== Neurospora crassa NCU07864 – 60S ribosome biogenesis protein Mak11 ==

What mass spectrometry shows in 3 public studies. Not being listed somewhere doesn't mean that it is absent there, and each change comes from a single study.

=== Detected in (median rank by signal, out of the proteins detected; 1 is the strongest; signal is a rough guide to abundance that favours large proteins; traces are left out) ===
  conidia [#1200 of 3600 (1 study)]
  cultured cells [#1300 of 3200 (2 studies, 1000 to 1500)]
  mycelium [#2400 of 3600 (1 study)]